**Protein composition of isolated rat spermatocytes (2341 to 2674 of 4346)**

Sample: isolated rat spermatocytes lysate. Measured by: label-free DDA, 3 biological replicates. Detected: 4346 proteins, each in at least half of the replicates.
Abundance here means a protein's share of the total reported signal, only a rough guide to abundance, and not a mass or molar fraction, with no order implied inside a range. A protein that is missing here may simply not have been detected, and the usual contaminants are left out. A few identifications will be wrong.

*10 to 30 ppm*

| gene name | description |
| --- | --- |
| 1700016D06Rik | Uncharacterized protein |
| 1700020N01Rikl | RIKEN cDNA 1700020N01 gene like |
| Abcb7 | ATP-binding cassette sub-family B member 7, mitochondrial |
| Abcf1 | ATP-binding cassette sub-family F member 1 |
| Acaa1a | 3-ketoacyl-CoA thiolase A, peroxisomal |
| Acadl | Long-chain specific acyl-CoA dehydrogenase, mitochondrial |
| Acadm | Medium-chain specific acyl-CoA dehydrogenase, mitochondrial |
| Actrt2 | Actin-related protein T2 |
| Adgb | Androglobin |
| Agpat3 | Agpat3 protein |
| Agpat4 | 1-acyl-sn-glycerol-3-phosphate acyltransferase delta |
| Akap4 | A-kinase anchor protein 4 |
| Akr1b7 | Aldo-keto reductase family 1 member B7 |
| Alad | Delta-aminolevulinic acid dehydratase |
| Alg11 | ALG11, alpha-1,2-mannosyltransferase |
| Alkbh5 | RNA demethylase ALKBH5 |
| Anapc4 | Anaphase promoting complex subunit 4, isoform CRA_a |
| Anln | Anillin, actin-binding protein |
| Anp32a | Acidic leucine-rich nuclear phosphoprotein 32 family member A |
| Anxa4 | Annexin A4 |
| Apba1 | Amyloid-beta A4 precursor protein-binding family A member 1 |
| Arfgef2 | Brefeldin A-inhibited guanine nucleotide-exchange protein 2 |
| Arid2 | AT-rich interaction domain 2 |
| Arpc1b | Actin-related protein 2/3 complex subunit 1B |
| Asb9 | Uncharacterized protein |
| Ate1 | Arginyl-tRNA--protein transferase 1 |
| Atg4b | Cysteine protease ATG4B |
| Atp1b1 | Sodium/potassium-transporting ATPase subunit beta-1 |
| Atp6v1e2 | ATPase H+-transporting V1 subunit E2 |
| Auh | Methylglutaconyl-CoA hydratase, mitochondrial |
| Bbs7 | Bardet-Biedl syndrome 7 protein homolog |
| Bbs9 | Bardet-Biedl syndrome 9 |
| Bcs1l | BCS1 homolog, ubiquinol-cytochrome c reductase complex chaperone |
| Bin1 | Myc box-dependent-interacting protein 1 |
| Bola1 | BolA family member 1 |
| Bola2 | BolA-like protein 2 |
| Bpi | Bactericidal permeability-increasing protein |
| Brd8 | Bromodomain-containing 8 |
| Capns1 | Calpain small subunit 1 |
| Cars2 | Cysteinyl-tRNA synthetase 2, mitochondrial |
| Cbx3 | Chromobox 3 |
| Ccdc54 | Coiled-coil domain-containing 54 |
| Ccdc89 | Coiled-coil domain-containing protein 89 |
| Cdc42 | Cell division control protein 42 homolog |
| Cdca8 | Borealin |
| Cdipt | CDP-diacylglycerol--inositol 3-phosphatidyltransferase |
| Cdk12 | Cyclin-dependent kinase 12 |
| Cdk9 | Cyclin-dependent kinase 9 |
| Cetn3 | Centrin 3 |
| Cetn4 | Centrin 4 |
| Cfap206 | Cilia- and flagella-associated protein 206 |
| Cfap97 | Cilia- and flagella-associated protein 97 |
| Ckap2l | Cytoskeleton-associated protein 2-like |
| Clcn2 | Chloride channel protein 2 |
| Clip1 | CAP-Gly domain-containing linker protein 1 |
| Clpb | Caseinolytic peptidase B protein homolog |
| Clptm1 | Cleft lip and palate associated transmembrane protein 1 |
| Cltb | Clathrin light chain B |
| Cnnm4 | Metal transporter CNNM4 |
| Cnot10 | CCR4-NOT transcription complex subunit 10 |
| Cnot3 | CCR4-NOT transcription complex, subunit 3 |
| Cnot7 | CCR4-NOT transcription complex, subunit 7 |
| Coa3 | Cytochrome C oxidase assembly factor 3 |
| Cox7a2l | Cox7a2l protein |
| Cpsf7 | Cleavage and polyadenylation specificity factor subunit 7 |
| Cpt1a | Carnitine O-palmitoyltransferase 1, liver isoform |
| Crk | Adapter molecule crk |
| Crkl | Crk-like protein |
| Cst3 | Cystatin-C |
| Ctnnal1 | Catenin (Cadherin associated protein), alpha-like 1 (Predicted) |
| Cylc2 | Cylicin 2 |
| Dars2 | Aspartate--tRNA ligase, mitochondrial |
| Ddah2 | Putative hydrolase DDAH2 |
| Ddi2 | DNA-damage-inducible protein 2 |
| Ddx23 | Ddx23 protein |
| Ddx43 | DEAD-box helicase 43 |
| Dhrs7 | Dehydrogenase/reductase 7 |
| Dhx30 | ATP-dependent RNA helicase DHX30 |
| Dnajb2 | DnaJ heat shock protein family (Hsp40) member B2 |
| Dnajb3 | DnaJ heat shock protein family (Hsp40) member B3 |
| Dnajb6 | DnaJ homolog subfamily B member 6 |
| Dnm1 | Dynamin-1 |
| Donson | Downstream neighbor of SON |
| Dpm1 | Dolichyl-phosphate mannosyltransferase subunit 1, catalytic |
| Dusp3 | Dual-specificity phosphatase 3 |
| Dynll2 | Dynein light chain 2, cytoplasmic |
| Efcab5 | EF-hand calcium-binding domain 5 |
| Eif3g | Eukaryotic translation initiation factor 3 subunit G |
| Eif3l | Eukaryotic translation initiation factor 3, subunit 6 interacting protein |
| Eif3m | Eukaryotic translation initiation factor 3 subunit M |
| Eif5a | Eukaryotic translation initiation factor 5A-1 |
| Elp3 | Elongator complex protein 3 |
| Emc3 | ER membrane protein complex subunit 3 |
| Emc8 | ER membrane protein complex subunit 8 |
| Enpp1 | Ectonucleotide pyrophosphatase/phosphodiesterase family member 1 |
| Enthd1 | ENTH domain-containing 1 |
| Ep400 | E1A-binding protein p400 |
| Ephx1 | Epoxide hydrolase 1 |
| Erc1 | ELKS/Rab6-interacting/CAST family member 1 |
| Ergic2 | ERGIC and golgi 2 |
| Etl4 | Enhancer trap locus 4 |
| Exoc5 | Exocyst complex component 5 |
| Exoc8 | Exocyst complex component 8 |
| Exosc8 | Exosome component 8 |
| Faf1 | FAS-associated factor 1 |
| Fam114a2 | Uncharacterized protein |
| Fam170a | Fam170a protein |
| Fbl | rRNA 2'-O-methyltransferase fibrillarin |
| Fbxo22 | F-box protein 22 |
| Fbxo30 | F-box only protein 30 |
| Fhl4 | Fhl4 protein |
| Fip1l1 | Pre-mRNA 3'-end-processing factor FIP1 |
| Flot2 | Flotillin 2, isoform CRA_d |
| Foxk1 | Forkhead box K1 |
| G3bp2 | G3BP stress granule assembly factor 2 |
| Galm | Galactose mutarotase |
| Gamt | Guanidinoacetate N-methyltransferase |
| Gcc2 | GRIP and coiled-coil domain-containing protein 2 |
| Gclc | Glutamate--cysteine ligase catalytic subunit |
| Gigyf2 | GRB10-interacting GYF protein 2 |
| Git2 | ARF GTPase-activating protein GIT2 |
| Gla | Galactosidase, alpha |
| Glb1 | Beta-galactosidase |
| Glb1l3 | Beta-galactosidase |
| Gnpnat1 | Glucosamine-phosphate N-acetyltransferase 1 |
| Gpaa1 | Glycosylphosphatidylinositol anchor attachment 1 |
| Gsn | Gelsolin |
| Gtpbp1 | GTP-binding protein 1 |
| H1-4 | Histone H1.4 |
| Haus1 | HAUS augmin-like complex subunit 1 |
| Haus6 | HAUS augmin like complex subunit 6 |
| Hdac6 | Histone deacetylase |
| Hip1 | Huntingtin interacting protein 1, isoform CRA_a |
| Hm13 | Histocompatibility 13 (Predicted), isoform CRA_d |
| Hmbs | Porphobilinogen deaminase |
| Hmgb2 | High mobility group protein B2 |
| Hmmr | Hyaluronan-mediated motility receptor |
| Hnrnpa3 | Heterogeneous nuclear ribonucleoprotein A3 |
| Hnrnpr | Heterogeneous nuclear ribonucleoprotein R |
| Hnrnpul2 | Heterogeneous nuclear ribonucleoprotein U-like 2 |
| Hscb | HscB mitochondrial iron-sulfur cluster co-chaperone |
| Iba57 | IBA57 homolog, iron-sulfur cluster assembly |
| Idh3g | Isocitrate dehydrogenase |
| Itga9 | Integrin subunit alpha 9 |
| Jpt1 | HN1 |
| Jup | Junction plakoglobin |
| Kcmf1 | LOC684322 protein |
| Kdm3b | Lysine demethylase 3B |
| Kif11 | Kinesin family member 11 |
| Kif1b | Kinesin-like protein KIF1B |
| Klhdc10 | Kelch domain-containing protein 10 |
| Kri1 | Uncharacterized protein |
| Lamb1 | Laminin subunit beta 1 |
| Lig1 | DNA ligase |
| Lman2l | Lectin, mannose-binding 2-like |
| Lmf1 | Lipase maturation factor |
| LOC100360647 | 40S ribosomal protein S30 |
| LOC108348078 | ATP-dependent zinc metalloprotease YME1L1-like |
| LOC498675 | Similar to human chromosome 3 open reading frame 62 |
| LOC690206 | RIKEN cDNA 1700013G24 gene like |
| Lrrc6 | Leucine-rich repeat-containing 6 |
| Maats1 | MYCBP-associated and testis-expressed 1 |
| Macrod1 | LRP16 protein |
| Maip1 | m-AAA protease-interacting protein 1, mitochondrial |
| Man2b1 | Alpha-mannosidase |
| Map2k1 | Dual-specificity mitogen-activated protein kinase kinase 1 |
| Map2k4 | Mitogen-activated protein kinase kinase 4 |
| Mapk9 | Mitogen-activated protein kinase |
| March5 | Membrane-associated ring finger (C3HC4) 5 |
| Med1 | Mediator complex subunit 1 |
| Mfge8 | Lactadherin |
| Mfn2 | Mitofusin-2-like |
| Mia2 | Uncharacterized protein |
| Mlh1 | DNA mismatch repair protein Mlh1 |
| Mllt10 | Myeloid/lymphoid or mixed-lineage leukemia (Trithorax homolog, Drosophila) translocated to, 10 |
| Moap1 | Modulator of apoptosis 1 |
| Mpc2 | Mitochondrial pyruvate carrier 2 |
| Mprip | Myosin phosphatase Rho-interacting protein |
| Mpst | 3-mercaptopyruvate sulfurtransferase |
| Mri1 | Methylthioribose-1-phosphate isomerase |
| Msh2 | DNA mismatch repair protein |
| Msh6 | MutS homolog 6 |
| Myo1b | Unconventional myosin-Ib |
| Myo7a | Myosin VIIA |
| Myo9b | Unconventional myosin-IXb |
| Myof | Myoferlin |
| Naa11 | N-alpha-acetyltransferase 11 |
| Naa16 | N(alpha)-acetyltransferase 16, NatA auxiliary subunit |
| Nat9 | N-acetyltransferase 9 |
| Ndrg3 | Protein NDRG3 |
| Ndufaf5 | Arginine-hydroxylase NDUFAF5, mitochondrial |
| Ndufs8 | NADH dehydrogenase (Ubiquinone) Fe-S protein 8 (Predicted), isoform CRA_a |
| Ndufv3 | NADH dehydrogenase (Ubiquinone) flavoprotein 3-like, isoform CRA_a |
| Nedd4 | E3 ubiquitin-protein ligase NEDD4 |
| Nek9 | NIMA-related kinase 9 |
| Nfatc2ip | NFATC2-interacting protein |
| Nherf1 | Na(+)/H(+) exchange regulatory cofactor NHE-RF1 |
| Nif3l1 | NIF3-like protein 1 |
| Nipsnap1 | 4-nitrophenylphosphatase domain and non-neuronal SNAP25-like protein homolog 1 (C. elegans), isoform CRA_b |
| Nono | Non-POU domain-containing octamer-binding protein |
| Nop56 | NOP56 ribonucleoprotein |
| Nudcd3 | Nudcd3 protein |
| Nudt21 | Cleavage and polyadenylation specific factor 5 |
| Nup58 | Nucleoporin p58/p45 |
| Nup98 | Nuclear pore complex protein Nup98-Nup96 |
| Osbpl1a | Oxysterol-binding protein |
| Ostc | Oligosaccharyltransferase complex subunit OSTC |
| Oxsr1 | Oxidative-stress responsive 1 (Predicted) |
| Pabpn1 | Poly(A) binding protein, nuclear 1, isoform CRA_a |
| Paip1 | Poly(A)-binding protein-interacting protein 1 |
| Pank4 | Pantothenate kinase 4 |
| Pdp1 | Protein phosphatase 2C, magnesium dependent, catalytic subunit, isoform CRA_a |
| Pds5b | Sister chromatid cohesion protein PDS5 homolog B |
| Pdxk | Pyridoxal kinase |
| Pdxp | Pdxp protein |
| Pea15 | Astrocytic phosphoprotein PEA-15 |
| Pecr | Peroxisomal trans-2-enoyl-CoA reductase |
| Pgm2 | Pgm2 protein |
| Phactr4 | Phosphatase and actin regulator |
| Phospho2 | Pyridoxal phosphate phosphatase PHOSPHO2 |
| Pik3r4 | Pik3r4 protein |
| Pla2g7 | Phospholipase A2 group VII |
| Plbd1 | Phospholipase B-like 1 |
| Polr2a | DNA-directed RNA polymerase subunit |
| Ppat | Amidophosphoribosyltransferase |
| Ppm1j | Protein phosphatase 1J |
| Ppp2r5e | Protein phosphatase 2 regulatory subunit B', epsilon |
| Ppp3ca | Protein phosphatase 3 catalytic subunit alpha |
| Prkag2 | Protein kinase AMP-activated non-catalytic subunit gamma 2 |
| Prss21 | Eosinophil serine protease-1 |
| Ptpdc1 | Protein tyrosine phosphatase domain-containing 1 |
| Pura | Transcriptional activator protein Pur-alpha |
| Pus7 | Pseudouridylate synthase 7 |
| Pycr3 | Pyrroline-5-carboxylate reductase 3 |
| Q66H24 | Uncharacterized protein C9orf40 homolog |
| Rab12 | Ras-related protein Rab-12 |
| Rabggta | Geranylgeranyl transferase type-2 subunit alpha |
| Ranbp6 | RAN-binding protein 6 |
| Rbm17 | RNA binding motif protein 17 |
| RGD1304704 | RNA transcription, translation and transport factor protein |
| RGD1307595 | Enhancer of rudimentary homolog |
| Rint1 | RAD50 interactor 1 |
| Rnf220 | Ring finger protein 220 |
| Rock2 | Rho-associated protein kinase |
| Rogdi | Protein rogdi homolog |
| Rp2 | Retinitis pigmentosa 2 (X-linked recessive) |
| Rpl17 | 60S ribosomal protein L17 |
| Rpl7a | RCG45476, isoform CRA_d |
| Rps28 | Small ribosomal subunit protein eS28 |
| Rsu1 | Ras suppressor protein 1 |
| RT1-CE12 | RT1 class I, CE12 |
| Rybp | RING1 and YY1-binding protein |
| Sardh | Sarcosine dehydrogenase, mitochondrial |
| Sart1 | U4/U6.U5 tri-snRNP-associated protein 1 |
| Sbds | Ribosome maturation protein SBDS |
| Scpep1 | Retinoid-inducible serine carboxypeptidase |
| Sdf4 | 45 kDa calcium-binding protein |
| Sec23a | Sec23 homolog A, coat complex II component |
| Sec24b | SEC24 homolog B, COPII coat complex component |
| Sephs1 | Selenophosphate synthetase 1 |
| Septin12 | Septin-12 |
| Setd1a | SET domain-containing 1A |
| Sf1 | Splicing factor 1 |
| Sgpl1 | Sphingosine-1-phosphate lyase 1 |
| Slc25a10 | Mitochondrial dicarboxylate carrier |
| Slc25a17 | Slc25a17 protein |
| Slc35b2 | D-serine modulator-1 |
| Smarca4 | Transcription activator BRG1 |
| Smchd1 | Structural maintenance of chromosomes flexible hinge domain-containing 1 |
| Snf8 | Vacuolar-sorting protein SNF8 |
| Snrnp40 | Small nuclear ribonucleoprotein U5 subunit 40 |
| Snw1 | SNW domain-containing 1 |
| Snx5 | Sorting nexin-5 |
| Son | Son DNA-binding protein |
| Sort1 | Sortilin |
| Spata21 | Spermatogenesis-associated protein 21 |
| Spata9 | Spermatogenesis associated 9 (Predicted), isoform CRA_a |
| Sqstm1 | Sequestosome-1 |
| Srp19 | Signal recognition particle 19 |
| Srsf11 | Serine and arginine-rich-splicing factor 11 |
| Srsf5 | Serine/arginine-rich splicing factor 5 |
| Stk4 | Serine/threonine kinase 4 |
| Strn3 | Striatin-3 |
| Strn4 | Striatin 4 |
| Stx8 | Syntaxin-8 |
| Surf4 | Surfeit locus protein 1 |
| Taf8 | RCG43696, isoform CRA_b |
| Taok3 | Serine/threonine-protein kinase TAO3 |
| Tbc1d23 | TBC1 domain family, member 23 |
| Tcea2 | Transcription elongation factor A protein 2 |
| Tdrd9 | ATP-dependent RNA helicase TDRD9 |
| Thnsl2 | Threonine synthase-like 2 |
| Thoc5 | THO complex subunit 5 homolog |
| Timm10b | Mitochondrial import inner membrane translocase subunit Tim10 B |
| Tkt | Transketolase |
| Tlk2 | Tousled-like kinase 2 |
| Tmem33 | Transmembrane protein 33 |
| Tmem43 | Transmembrane protein 43 |
| Tmod1 | Tropomodulin 1 |
| Tmx2 | Thioredoxin-related transmembrane protein 2 |
| Tnpo3 | Transportin 3 |
| Tpd52 | Tumor protein D52 |
| Tpd52l1 | Tumor protein D52-like 1 |
| Tpx2 | TPX2, microtubule nucleation factor |
| Tssc1 | Tumor-suppressing subtransferable candidate 1 |
| Ttk | Ttk protein kinase |
| Txlna | Taxilin alpha |
| Txndc5 | Thioredoxin domain-containing protein 5 |
| Ube2j1 | Ubiquitin-conjugating enzyme E2, J1 |
| Ube2z | Ubiquitin-conjugating enzyme E2 Z |
| Ubxn7 | UBX domain-containing protein 7 |
| Uggt2 | Uncharacterized protein |
| Ulk4 | Unc-51-like kinase 4 |
| Upf2 | UPF2 regulator of nonsense transcripts homolog (yeast) |
| Usp25 | Ubiquitin specific protease 25 (Predicted) |
| Usp30 | Ubiquitin carboxyl-terminal hydrolase 30 |
| Usp4 | Ubiquitin carboxyl-terminal hydrolase |
| Utrn | Utrophin |
| Vac14 | Protein VAC14 homolog |
| Vamp2 | Vesicle associated membrane protein 2B |
| Vamp7 | Vesicle-associated membrane protein 7 |
| Vamp8 | Vesicle-associated membrane protein 8 |
| Vps26b | Similar to Vacuolar protein sorting 26 homolog (VPS26 protein homolog), isoform CRA_a |
| Vps39 | VPS39 HOPS complex subunit |
| Vps53 | VPS53 GARP complex subunit |
| Wdhd1 | WD repeat and HMG-box DNA binding protein 1 (Predicted) |
| Wdr33 | WD repeat domain 33 |
| Wdr7 | WD repeat-containing protein 7 |
| Wnk3 | WNK lysine deficient protein kinase 3 |
| Xrcc1 | DNA repair protein XRCC1 |
| Ythdc2 | YTH domain-containing 2 |
| Zfp655 | Zinc finger protein 655 |
| Zfr | Zinc finger RNA-binding protein |
| Zwilch | Zwilch kinetochore protein |